## lig3 – DNA ligase in Xenopus laevis

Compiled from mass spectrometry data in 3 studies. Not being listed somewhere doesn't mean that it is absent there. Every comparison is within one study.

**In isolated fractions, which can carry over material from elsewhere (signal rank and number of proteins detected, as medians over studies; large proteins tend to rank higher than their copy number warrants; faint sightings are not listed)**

• egg extract, chromatin — no. 35 of 1100 (1 study)

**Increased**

• UV-C irradiated DNA vs untreated DNA, in sperm chromatin re-isolated from Xenopus laevis egg extract: 1.8x (n=4)
• UV-C (2000 J/m2) treated vs untreated sperm chromatin, both in mock-depleted extract, in chromatin-bound proteins from sperm chromatin incubated in Xenopus laevis egg extract: 3.4x (n=4)

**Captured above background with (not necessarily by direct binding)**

• DNA beads vs control, in DNA-bead pull-downs from Xenopus laevis egg extract: 66x (n=4)